Title: ZNF780A, Zinc finger protein 780A, Homo sapiens

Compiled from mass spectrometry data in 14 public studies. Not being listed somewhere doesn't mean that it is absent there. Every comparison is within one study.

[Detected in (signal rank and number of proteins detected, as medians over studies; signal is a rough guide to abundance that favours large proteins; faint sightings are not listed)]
cancer cell lines  #3000 of 7300 (1 study)
A549 cells  #4700 of 8600 (2 studies, 4000 to 5500)
HEK293 cells  #5200 of 8700 (1 study)
PANC-1 cells  #5200 of 8500 (2 studies, 4400 to 5900)
Flp-In T-REx 293 cells  #5200 of 8300 (1 study)

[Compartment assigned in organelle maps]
nucleoplasm  HEK293 cells

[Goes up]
day 21 of differentiation vs day 0 iPSCs — human Ff-I01 iPSCs differentiated into hepatocyte-like cells in 2D culture — 2.6x (n=3)

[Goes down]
auxin-induced UPF1 depletion (24 h) vs DMSO — human HCT116 cells with auxin-inducible degron-tagged UPF1 — 1.6x (n=4)
cycloheximide (100 µg/ml, 24 h) vs DMSO — human HEK293 cells — 1.4x (n=3)
CC-885 (1 µM, 24 h) vs DMSO — human HEK293 cells — 1.4x (n=3)
compound T (48 h) vs DMSO — human LNCaP cells — 1.9x (n=3)
RMC-7977 (168 h) vs DMSO — human PANC-1 pancreatic cancer cells — 1.5x (n=3)

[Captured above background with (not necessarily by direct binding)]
GFP-NRBP1 pull-down vs wild-type cells (no GFP), both treated with 0.5 M sorbitol for 30 min — anti-GFP pull-downs from human HEK293 cells — 2x (n=5, technical repeats)

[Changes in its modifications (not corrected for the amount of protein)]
S542 phosphorylation (O75290): vvDD-IL2 vaccinia virus infection vs mock — human PANC-1 pancreatic carcinoma cells — 1.5x higher (n=4)
S89 phosphorylation (O75290): vvDD-IL2 vaccinia virus infection vs mock — human PANC-1 pancreatic carcinoma cells — 1.5x higher (n=4)